# Kyat3 – Kynurenine--oxoglutarate transaminase 3, Mus musculus [Q71RI9]

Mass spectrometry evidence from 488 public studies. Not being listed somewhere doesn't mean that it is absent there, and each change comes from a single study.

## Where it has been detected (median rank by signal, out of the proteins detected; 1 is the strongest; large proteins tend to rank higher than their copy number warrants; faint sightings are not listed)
* Hepa 1-6 cells: no. 410 of 7800 (1 study)
* liver: no. 450 of 4500 (95 studies, middle half 290 to 580)
* kidney: no. 490 of 5100 (27 studies, middle half 360 to 810)
* left ventricle: no. 480 of 4700 (6 studies, 380 to 880)
* stomach: no. 620 of 7700 (3 studies, 500 to 2700)
* type II pneumocytes: no. 290 of 1600 (1 study)
* lacrimal gland: no. 290 of 1500 (1 study)
* right ventricle: no. 540 of 4800 (4 studies, 340 to 820)
* primary hepatocytes: no. 570 of 4900 (2 studies, 530 to 600)
* hepatocytes: no. 630 of 5300 (4 studies, 470 to 880)
* brown adipose tissue: no. 580 of 4300 (11 studies, middle half 420 to 650)
* pancreas: no. 770 of 7000 (3 studies, 530 to 990)
* left atrium: no. 710 of 5300 (2 studies, 360 to 1100)
* gastric epithelial cells: no. 690 of 4400 (1 study)
* adipose tissue: no. 850 of 6500 (1 study)
* kidney cortex: no. 430 of 1700 (1 study)
* heart infarct border zone: no. 600 of 2900 (1 study)
* heart: no. 660 of 3500 (34 studies, middle half 420 to 850)
* right atrium: no. 830 of 5500 (2 studies, 380 to 1300)
* urine: no. 560 of 2000 (1 study)
* diaphragm: no. 990 of 6100 (1 study)
* submandibular gland: no. 830 of 3900 (1 study)
* heart left ventricle: no. 630 of 2200 (7 studies, 260 to 910)
* cardiomyocytes: no. 580 of 1800 (3 studies, 310 to 670)
* soleus muscle: no. 910 of 4200 (7 studies, 510 to 1300)
* midbrain: no. 1100 of 5100 (1 study)
* astrocytes: no. 1300 of 6800 (2 studies, 590 to 2000)
* kidney (Mus musculus with Mouse kidney parvovirus): no. 730 of 2100 (1 study)
* reprogrammed hepatocytes: no. 990 of 3800 (1 study)
* skeletal muscle fibers: no. 700 of 1800 (1 study)
* gonadal adipose tissue: no. 1300 of 6400 (1 study)
* B16-F10 cells: no. 1400 of 7400 (1 study)
* mini-oocytes: no. 1300 of 6000 (1 study)
* subcutaneous white adipose tissue: no. 1400 of 6100 (3 studies, 1300 to 1900)
* sublingual gland: no. 1100 of 3900 (1 study)
* kidney glomerulus: no. 1800 of 8800 (1 study)
* muscle-tendon junction: no. 1100 of 3400 (1 study)
* kidney tubules: no. 1600 of 6100 (2 studies)
* forebrain: no. 1800 of 7600 (1 study)
* hepatoma cells: no. 2000 of 8600 (1 study)
* glomeruli: no. 2100 of 9700 (1 study)
* mIMCD3 cells: no. 1600 of 5400 (1 study)
* MII oocytes: no. 1600 of 5200 (3 studies, 1600 to 2800)
* cerebellum: no. 1700 of 5700 (8 studies, middle half 1200 to 2500)
* tendon: no. 1400 of 3600 (1 study)
* alveolar type 2 cells: no. 1400 of 3700 (1 study)
* thalamus: no. 2200 of 8800 (1 study)
* epididymal white adipose tissue: no. 1700 of 5500 (4 studies, 1200 to 3300)
* oocytes: no. 1600 of 4700 (2 studies, 1400 to 1800)
* testis: no. 2000 of 7200 (5 studies, 1100 to 3100)
* podocytes: no. 2100 of 7400 (1 study)
* large intestine: no. 2000 of 7300 (1 study)
* skeletal muscle: no. 1400 of 3200 (12 studies, middle half 1100 to 1500)
* thoracic aorta: no. 2100 of 7900 (1 study)
* cytotoxic T cells: no. 2000 of 6400 (4 studies, 720 to 3300)
* rectus femoris muscle: no. 1300 of 2700 (1 study)
* muscle: no. 1500 of 3500 (2 studies, 600 to 2300)
* brain endothelial cells: no. 1800 of 5500 (3 studies, 1000 to 2300)
* gastrocnemius muscle: no. 1500 of 3800 (4 studies, 1200 to 1900)
* subcutaneous adipose tissue: no. 2100 of 6200 (2 studies, 2000 to 2100)
* spinal cord: no. 1500 of 3500 (3 studies, 1500 to 2800)
* aortic root: no. 1300 of 2400 (1 study)
* quadriceps muscle: no. 1700 of 4200 (2 studies, 1500 to 2000)
* liver sinusoidal endothelial cells: no. 2200 of 6500 (1 study)
* IMG microglial cells: no. 2400 of 7700 (2 studies, 2100 to 2700)
* spinal cord macrophages: no. 2500 of 8400 (1 study)
* mast cells: no. 2200 of 6600 (1 study)
* full-grown oocytes: no. 1700 of 3800 (2 studies, 1400 to 2100)
* thymus: no. 2500 of 7800 (3 studies, 1800 to 3100)
* lung tumor: no. 2100 of 5500 (1 study)
* B16 cells: no. 2200 of 5600 (1 study)
* Purkinje cells: no. 1500 of 2600 (1 study)
* glomerulus: no. 1900 of 4200 (5 studies, 1500 to 3800)
* blood progenitor cells: no. 2700 of 8300 (1 study)
* cerebral cortex: no. 2400 of 6900 (6 studies, 790 to 3700)
* small intestine epithelium: no. 2000 of 4900 (1 study)
* marginal zone B cells: no. 2100 of 4900 (1 study)
* splenic marginal zone B cells: no. 2100 of 4900 (1 study)
* BV-2 cells: no. 2500 of 7100 (2 studies, 1700 to 3300)
* aorta: no. 1900 of 4200 (2 studies, 1500 to 2400)
* Ba/F3 cells: no. 2200 of 5300 (2 studies, 1500 to 2900)
* 1-cell embryo: no. 1500 of 2500 (1 study)
* striatum: no. 2300 of 5700 (7 studies, 1200 to 3800)
* ovary: no. 2500 of 6900 (2 studies, 2300 to 2800)
* pancreatic epithelial cells: no. 2300 of 5400 (1 study)
* visceral adipose tissue: no. 2500 of 6300 (2 studies)
* late 1-cell embryo: no. 2300 of 5200 (2 studies, 1900 to 2600)
* jejunum: no. 2800 of 7600 (2 studies, 2600 to 2900)
* 2-cell embryo: no. 1500 of 2200 (1 study)
* preMegE bone marrow progenitors: no. 2100 of 4200 (1 study)
* hippocampal neurons: no. 2800 of 7300 (2 studies, 2500 to 3000)
* spinal cord neural stem cells: no. 2400 of 5400 (1 study)
* brain: no. 2500 of 6000 (27 studies, middle half 2300 to 2900)
* pancreatic islets: no. 2500 of 5900 (5 studies, 1100 to 3200)
* cortical thymic epithelial cells: no. 1800 of 2900 (1 study)
* B cells: no. 2700 of 6800 (2 studies, 2000 to 3400)
* splenic red pulp macrophages: no. 2700 of 6400 (1 study)
* activated B cells: no. 3000 of 7800 (2 studies, 2400 to 3500)
* tibialis anterior muscle: no. 1700 of 2500 (2 studies, 1300 to 2100)
* colon epithelium (Mus musculus with Citrobacter rodentium): no. 2700 of 6300 (1 study)
* cortex: no. 2500 of 5400 (2 studies, 2100 to 2900)
* cortical neurons: no. 2800 of 6900 (1 study)
* lineage-negative bone marrow cells: no. 2100 of 4000 (1 study)
* mesangial cells: no. 2000 of 3500 (1 study)
* circle of Willis: no. 2200 of 4000 (1 study)
* hippocampus: no. 2600 of 5500 (21 studies, middle half 2100 to 2900)
* colon epithelial cells: no. 2900 of 6800 (3 studies, 1700 to 4000)
* CGR8 cells: no. 2700 of 6000 (1 study)
* spleen: no. 3000 of 7400 (8 studies, middle half 2500 to 3500)
* preosteoclasts: no. 2600 of 5600 (1 study)
* blood myeloid cells: no. 2800 of 6000 (1 study)
* peritoneal mast cells: no. 2500 of 4700 (1 study)
* lymph node T cells: no. 3000 of 7000 (1 study)
* AML12 cells: no. 2800 of 5800 (2 studies, 2700 to 2800)
* NIH-3T3 cells: no. 2500 of 4900 (3 studies, 1600 to 4100)
* spermatogonia: no. 3100 of 7300 (1 study)
* liver endothelial cells: no. 2300 of 4100 (1 study)
* Hoxb8 progenitor cells: no. 2500 of 4800 (1 study)
* intestine: no. 2900 of 6200 (2 studies, 2700 to 3100)
* lung: no. 2900 of 6000 (12 studies, middle half 2100 to 3600)
* MIN6 cells: no. 3400 of 8300 (1 study)
* AML cells: no. 2800 of 5600 (1 study)
* spleen B cells: no. 2900 of 5900 (2 studies, 2700 to 3000)
* sperm: no. 2500 of 4600 (2 studies, 2300 to 2800)
* preCFU-E bone marrow progenitors: no. 2500 of 4400 (1 study)
* LM3 cells: no. 2900 of 5800 (1 study)
* neural retina: no. 2800 of 5300 (1 study)
* MH22a cells: no. 3100 of 6300 (1 study)
* cortical cultures: no. 2500 of 4200 (1 study)
* 8-cell embryo: no. 2400 of 3900 (2 studies, 1700 to 3200)
* olfactory bulb: no. 2800 of 5200 (2 studies, 1200 to 4400)
* N9 microglia: no. 3100 of 6300 (1 study)
* bone marrow monocytes: no. 2500 of 4100 (1 study)
* cortical cultures (Mus musculus with Human alphaherpesvirus 1): no. 2600 of 4100 (1 study)
* late 2-cell embryo: no. 2900 of 5200 (2 studies, 2700 to 3100)
* γδT17 cells: no. 3100 of 6100 (1 study)
* gonadal white adipocytes: no. 3500 of 7600 (1 study)
* hypothalamus: no. 3200 of 6300 (5 studies, 2200 to 4000)
* paw skin: no. 3400 of 6900 (2 studies, 2800 to 3900)
* embryonic stem cells: no. 3000 of 5300 (14 studies, middle half 2100 to 3400)
* T cells: no. 3400 of 6800 (2 studies, 2700 to 4100)
* intestinal epithelial cells: no. 3500 of 7300 (1 study)
* hematopoietic progenitor cells: no. 3400 of 6600 (1 study)
* bone marrow: no. 3700 of 7600 (2 studies, 2800 to 4600)
* microglia: no. 3500 of 6700 (6 studies, 3200 to 4900)
* colon: no. 4000 of 8800 (3 studies, 1500 to 4800)
* bone marrow-derived macrophages: no. 3600 of 7200 (2 studies, 3500 to 3800)
* retina: no. 3500 of 6700 (4 studies, 3000 to 4800)
* spinal cord stem cell cultures: no. 3000 of 4900 (1 study)
* CD8+ T cells: no. 3600 of 6800 (9 studies, middle half 2900 to 3800)
* dentate gyrus: no. 3000 of 4700 (1 study)
* cancer-associated fibroblasts: no. 3300 of 5500 (1 study)
* colon (Mus musculus with Citrobacter rodentium): no. 3000 of 4700 (1 study)
* immortalized macrophages: no. 3100 of 4900 (1 study)
* morula: no. 2900 of 4300 (2 studies, 2200 to 3600)
* embryonic fibroblasts: no. 3700 of 6800 (10 studies, middle half 2800 to 4100)
* small intestine: no. 3500 of 6000 (2 studies)
* sciatic nerve: no. 3800 of 6700 (4 studies, 1100 to 4900)
* LLC cells: no. 3400 of 5500 (1 study)
* dorsal root ganglion: no. 4100 of 7900 (3 studies, 1400 to 4200)
* blastocyst: no. 3400 of 5200 (2 studies, 2900 to 3800)
* anterior presomitic mesoderm: no. 4100 of 7500 (1 study)
* primary myoblasts: no. 3700 of 6000 (1 study)
* Th17 cells: no. 3700 of 6000 (1 study)
* fibroblasts: no. 4300 of 7900 (1 study)
* somites: no. 4300 of 7500 (1 study)
* activated splenocytes: no. 3500 of 5000 (1 study)
* CD4+ T cells: no. 4100 of 6900 (2 studies, 3600 to 4700)
* prefrontal cortex: no. 4000 of 6300 (2 studies)
* immortalized bone marrow-derived macrophages: no. 4000 of 6300 (1 study)
* pluripotent stem cells: no. 4300 of 7000 (1 study)
* posterior presomitic mesoderm: no. 4500 of 7400 (1 study)
* Th2 cells: no. 4400 of 7100 (1 study)
* cortical astrocytes: no. 4200 of 6500 (1 study)
* neuroblastoma tumor: no. 4800 of 8200 (2 studies, 2900 to 6800)
* J774A.1 cells: no. 4100 of 5900 (1 study)
* cultured microglia: no. 4500 of 7000 (1 study)

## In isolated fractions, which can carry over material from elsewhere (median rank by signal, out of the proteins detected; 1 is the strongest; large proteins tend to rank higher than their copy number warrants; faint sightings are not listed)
* liver, cytoplasm: no. 190 of 6600 (1 study)
* kidney tubular epithelial cells, mitochondria: no. 93 of 1400 (1 study)
* primary hepatocytes, culture medium: no. 160 of 2900 (1 study)
* kidney, mitochondria: no. 180 of 1100 (2 studies, 160 to 200)
* heart, mitochondria: no. 230 of 1400 (5 studies, 180 to 370)
* liver, extracellular vesicles: no. 230 of 1400 (1 study)
* liver, mitochondria: no. 280 of 1600 (3 studies, 250 to 390)
* kidney, extracted fraction: no. 330 of 2300 (1 study)
* brown adipose tissue, mitochondria: no. 250 of 1200 (5 studies, 210 to 350)
* primary hepatocytes, insoluble fraction: no. 340 of 2200 (1 study)
* liver, post-nuclear supernatant: no. 520 of 3800 (1 study)
* liver, nuclear extract: no. 690 of 6500 (1 study)
* liver, membranes: no. 520 of 3500 (1 study)
* bone marrow, membranes: no. 920 of 8500 (1 study)
* brown adipocytes, mitochondria: no. 650 of 3200 (1 study)
* heart, membranes: no. 870 of 4900 (1 study)
* bone marrow neutrophils, neutrophil extracellular traps (Mus musculus with SFTS virus): no. 830 of 4200 (1 study)
* gastrocnemius muscle, soluble fraction: no. 880 of 4300 (1 study)
* kidney, nuclear extract: no. 1200 of 7200 (1 study)
* bone marrow, cytoplasm: no. 1200 of 7300 (1 study)
* mesothelial cells, membranes: no. 1200 of 6000 (1 study)
* heart left ventricle, soluble fraction: no. 1100 of 3800 (1 study)

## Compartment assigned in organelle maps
* mitochondrion: cortical neurons, E14TG2a cells
* cytoplasm: liver

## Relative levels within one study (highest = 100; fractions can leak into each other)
* kidney mitochondria 100, brown adipose tissue mitochondria 41, heart mitochondria 26, liver mitochondria 9
* right ventricle 100, left ventricle 91, left atrium 59, right atrium 43
* mesangial cells 100, podocytes 55, glomerular endothelial cells 22
* liver 100, kidney 63, brain 21
* kidney 100, lung 9, spleen 2, thymus 2
* liver 100, kidney 65, brain 19
* heart 100, kidney 65, stomach 59, liver 24, down to spleen 5

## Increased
* activated vs naive [primary B cells from mouse lymph nodes]: 1.8× (n=3)
* anti-IgM + anti-CD40 (40 h) vs naive [B cells purified from lymph nodes of adult C57BL/6 mice]: 1.6× (n=3)
* voluntary wheel running vs sedentary, male mice at ZT4 [biceps femoris muscle of young mice]: 1.8× (n=3)
* voluntary wheel running vs sedentary, male mice at ZT16 [biceps femoris muscle of young mice]: 1.6× (n=3)
* voluntary wheel running vs sedentary, female mice at ZT4 [biceps femoris muscle of young mice]: 1.9× (n=3)
* voluntary wheel running vs sedentary, female mice at ZT16 [biceps femoris muscle of young mice]: 1.6× (n=3)
* 5 days after Trypanosoma brucei brucei infection vs before infection, in haptoglobin-knockout mice [blood plasma of haptoglobin-knockout mice]: quantified only in Hp-/-, infected (n=4)
* leukemia with heterozygous mutant IL7R vs control pro/pre-B cells [sorted CD45-intermediate B220-intermediate IgM-negative pro- and pre-B cell precursors from bone marrow of mice]: 2.3× (n=3)
* leukemia with homozygous mutant IL7R vs control pro/pre-B cells [sorted CD45-intermediate B220-intermediate IgM-negative pro- and pre-B cell precursors from bone marrow of mice]: 2× (n=3)
* 4 weeks vs 1 week of age [brain of C57BL/6J mice]: 2.4× (n=9)
* CD3/CD28 stimulation for 48 h vs not stimulated, Foxk1 knockout [CD8+ T cells from wild-type mice]: 1.8× (n=4)
* COX10 knockout vs wild type [gastrocnemius muscle of adult male mice]: 1.7× (n=3)
* 4 weeks vs 1 week of age [kidney of C57BL/6J mice]: 5.5× (n=10)
* IMT vs vehicle, both on a chow diet [ultrapure mitochondria isolated from liver of adult male C57BL/6N mice on a chow diet]: 1.7× (n=3)
* IMT vs vehicle, both on a high-fat diet [ultrapure mitochondria isolated from liver of adult male C57BL/6N mice on a high-fat diet]: 1.7× (n=3)
* high-fat diet vs chow diet, both vehicle-treated [ultrapure mitochondria isolated from liver of adult male C57BL/6N mice on a high-fat diet vs ultrapure mitochondria isolated from liver of adult male C57BL/6N mice on a chow diet]: 2.1× (n=3)
* Mfn2 knockout vs control, at 8 weeks [YFP-high sorted Purkinje neurons of mice]: 2.7× (n=3)
* early diplotene vs late pachytene spermatocytes [sorted male germ cells from mouse testis]: 2.5× (n=3)
* cold (5 °C) vs thermoneutral (30 °C), 3 weeks [subcutaneous white adipose tissue of male C57BL/6J mice]: 2.3× (n=5)

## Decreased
* Eif4a1 knockout vs wild type [splenic B cells from Cd23-cre mice activated for 24 h on CD40L-expressing feeder cells with IL-4]: 1.7× (n=3)
* rapamycin vs no rapamycin, both with anti-IgM + anti-CD40 + IL-4 [primary B cells from mouse lymph nodes, activated in culture]: 1.7× (n=3)
* Compound 27 Elovl1 inhibitor (7 days) vs vehicle [membrane fraction of bone marrow cells from INR leukemic mice co-cultured with bone marrow endothelial cells]: 2× (n=3)
* cold (6 °C) for 24 h vs thermoneutrality (30 °C) [crude mitochondrial fraction from brown adipose tissue of adult mice]: 1.6× (n=3)
* high-fat diet vs normal chow diet [interscapular brown adipose tissue of mice]: 1.5× (n=4)
* Psme3 siRNA vs control luciferase siRNA [mouse C2C12 myoblast cells]: 1.7× (n=2)
* wild-type C. rodentium-attached cells (6 dpi) vs uninfected [EpCAM+ colonic epithelial cells sorted from distal colon of C57BL/6 mice]: 2.3× (n=3)
* CRM12 C. rodentium-attached cells (6 dpi) vs uninfected [EpCAM+ colonic epithelial cells sorted from distal colon of C57BL/6 mice]: 1.7× (n=3)
* Clpp knockout vs control, both with non-targeting siRNA [immortalized mouse embryonic fibroblasts]: quantified only in control (n=3)
* Lonp1 siRNA knockdown (48 h) vs non-targeting siRNA [immortalized mouse embryonic fibroblasts]: quantified only in control (n=3)
* Clpp knockout plus Lonp1 knockdown vs control [immortalized mouse embryonic fibroblasts]: quantified only in control (n=3)
* 48 h of epiblast-like cell induction vs untreated [mouse embryonic stem cells (E14TG2a) differentiated towards epiblast-like cells]: 2.6× (n=4)
* 72 h of epiblast-like cell induction vs untreated [mouse embryonic stem cells (E14TG2a) differentiated towards epiblast-like cells]: 5.9× (n=4)
* serum/LIF steady state vs 2iL ground state [mouse E14Tg2a embryonic stem cells]: 1.8× (n=3)
* epiblast-like stem cells (72 h) vs 2iL ground state [mouse E14Tg2a embryonic stem cells]: 2.2× (n=3)
* 2iL to serum/LIF for 1 day vs 2iL [mouse E14Tg2a embryonic stem cells]: 1.7× (n=3)
* 2iL to serum/LIF for 3 days vs 2iL [mouse E14Tg2a embryonic stem cells]: 1.7× (n=3)
* 2iL to serum/LIF for 7 days vs 2iL [mouse E14Tg2a embryonic stem cells]: 2.2× (n=3)
* Klhl13 and Dusp9 heterozygous deletion vs XX wild type [female 1.8 XX mouse embryonic stem cells]: 1.5× (n=6)
* 96 h vs 0 h [mouse embryonic stem cell-derived gastruloids]: 1.7× (n=3)
* 120 h vs 0 h [mouse embryonic stem cell-derived gastruloids]: 1.8× (n=3)
* Bud23 knockout (Mck-Cre) vs Cre-negative littermate control [hearts of 26-day-old Bud23 fl/fl mice]: 2.3× (n=3)
* heterozygous Chchd10 mutant knock-in vs wild type [heart tissue of mice]: 1.8× (n=4)
* Tfam knockout vs control [Percoll-purified mitochondria from hearts of mice]: 1.6× (n=2)
* AAV wild-type Rbm20 vs PBS, in wild-type mice [hearts of mice]: 1.3× (n=4)
* Rbm20-R636Q homozygous (DCM) vs wild type, both given PBS [hearts of mice]: 1.7× (n=4)
* Rbm20 P635L knock-in vs wild type [NP-40 soluble fraction of left ventricles of 14-17 week old mice]: 1.6× (n=6)
* Rbm20 R636Q knock-in vs wild type [NP-40 soluble fraction of left ventricles of 14-17 week old mice]: 1.6× (n=6)
* day 4 neutrophils vs day 0 progenitors, control cells [neutrophils differentiated from mouse Hoxb8 cells for 4 days vs mouse Hoxb8 cell-derived progenitors, before differentiation]: 2.6× (n=3)
* high-fat diet-induced obesity vs chow-fed control [inguinal white adipose tissue of adult male C57BL/6J mice]: 2.1× (n=5)
* wild-type Citrobacter rodentium infection vs uninfected [intestinal epithelial cells isolated from the colon of mice]: 1.4× (n=2)
* unilateral ureteral obstruction vs sham operation [kidney of adult mice]: 5.3× (n=5)
* liver-specific Uox knockout vs control [kidney of mice with hepatocyte-specific Uox deletion and control mice]: 2.9× (n=6)
* high-fat diet, L-NAME and chronic hypoxia vs standard chow diet [left ventricle of adult mice]: 1.6× (n=5)
* DEN-induced tumor vs nontumor tissue of DEN-treated mice [mitochondria isolated from liver of adult C3H/HeJ mice]: 2.1× (n=9)
* CDAHFD vs regular chow [liver of mice]: 1.7× (n=6)
* CCl4 vs olive oil control [liver of male C57BL/6 mice]: 1.5× (n=3)
* 4 weeks vs 1 week of age [liver of C57BL/6J mice]: 1.7× (n=10)
* hepatocyte Tsc1 knockout with RagA GTP vs wild type [livers of adult female mice after 24 h fasting]: 1.4× (n=4)
* bleomycin-induced fibrosis at day 28 vs healthy day 0 [lung tissue of mice]: 1.8× (n=4)
* IL-4 and IL-33 vs untreated [cultured primary mouse mast cells]: 1.5× (n=4)
* tirapazamine-resistant subline (kept in 5 µM tirapazamine) vs parental line [mouse MH22a hepatoma cells]: 1.5× (n=3)
* valinomycin with oleic acid vs valinomycin alone [mouse NIH-3T3 fibroblasts]: quantified only in Valinomycin (n=3)
* cycloheximide vs control [mouse NIH/3T3 fibroblasts]: 1.7× (n=4)
* postnatal day 5 vs day 2 [oocytes isolated from mouse ovaries]: 2.7× (n=6)
* LPS vs untreated, in ROSA control knockout cells [RAW264.7-Dox-Cas9 mouse macrophage cells with Cas9 induced by doxycycline]: 1.8× (n=3)
* Pkp2 conditional knockout vs control [right ventricle of mice]: 1.7× (n=5)
* high-fat diet, L-NAME and chronic hypoxia vs standard chow diet [right ventricle of adult mice]: 1.8× (n=4)
* round spermatids vs late diplotene spermatocytes [sorted male germ cells from mouse testis]: 4× (n=3)
* high-fat diet vs control diet [visceral white adipose tissue of adult male C57BL/6 mice]: 1.6× (n=6)

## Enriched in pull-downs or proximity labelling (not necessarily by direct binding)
* photocatalyst CAT-S labeling vs no-catalyst control [streptavidin pull-downs of mitochondrial proximity-labeled proteins from dissociated kidney cells of healthy C57BL/6 mice]: 2.2× (n=3)

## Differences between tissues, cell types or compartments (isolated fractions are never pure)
* dorsal spinal cord vs dorsal root ganglia [Mus musculus]: 1.9× higher (n=6)
* BFP-positive vs reporter-negative cells [FACS-sorted cells from mouse embryonic stem cell-derived gastruloids]: 3.6× higher (n=3)
* heart vs skeletal muscle mitochondria, fed [Mus musculus mitochondria]: 2.3× higher (n=5)
* kidney vs liver [Mus musculus mitochondria]: 12× higher (n=5)
* kidney vs brain [Mus musculus]: 3× higher (n=2)
* kidney vs brain [Mus musculus]: 3.3× higher (n=2)
* kidney vs liver, ZT4 [Mus musculus nuclear extract]: 1.9× lower (n=3)
* kidney vs liver, ZT7 [Mus musculus nuclear extract]: 1.6× lower (n=3)
* liver vs heart [Mus musculus mitochondria]: 3.2× lower (n=5)
* lobule layer 8 vs lobule layer 1 [hepatocytes sorted by CD73 and E-cadherin from mouse liver]: 1.8× higher (n=5)
* liver vs brain [Mus musculus]: 4.9× higher (n=2)
* liver vs brain [Mus musculus]: 5.1× higher (n=2)
* lung vs kidney [Mus musculus]: 13× lower (n=3)
* lung vs liver, ZT7 [Mus musculus nuclear extract]: 7.1× lower (n=3)
* lung vs liver, ZT10 [Mus musculus nuclear extract]: 23× lower (n=3)
* mesangial cells vs endothelial cells [Mus musculus]: 3.9× higher (n=5)
* sorted mast cells vs total peritoneal exudate cells [Mus musculus]: 4.7× higher (n=6)
* right atrium vs right ventricle [heart tissue of mice]: 2.2× lower (n=3)